**PA1339 – Amino acid ABC transporter ATP binding protein, Pseudomonas aeruginosa [Q9I405]**

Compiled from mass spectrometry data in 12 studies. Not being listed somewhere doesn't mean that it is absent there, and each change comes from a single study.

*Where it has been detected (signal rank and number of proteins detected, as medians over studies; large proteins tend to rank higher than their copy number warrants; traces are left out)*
intracellular in epithelial cells (Pseudomonas aeruginosa with Homo sapiens) — #610 of 4200 (1 study)
cultured cells (Pseudomonas aeruginosa with Pseudomonas phage phiKZ) — #650 of 3000 (2 studies, 530 to 770)
cultured cells — #670 of 2800 (9 studies, middle half 460 to 840)
cultured cells (Pseudomonas aeruginosa with Pseudomonas phage WCHPA-P1) — #820 of 3400 (1 study)

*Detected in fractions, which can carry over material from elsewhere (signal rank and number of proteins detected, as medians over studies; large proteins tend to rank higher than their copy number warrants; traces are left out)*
cultured cells, extracellular vesicles — #400 of 1800 (1 study)

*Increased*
10 µM D3 vs DMSO [Pseudomonas aeruginosa PAO1 cells]: 1.7x (n=4)

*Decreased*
hydrogen peroxide (2 h) vs untreated 2 h control [Pseudomonas aeruginosa clinical isolate LESB58 grown in cation-adjusted Mueller-Hinton broth]: 1.9x (n=4)
hydrogen peroxide (2 h) vs untreated 2 h control [Pseudomonas aeruginosa clinical isolate LESlike1 grown in cation-adjusted Mueller-Hinton broth]: 3.8x (n=4)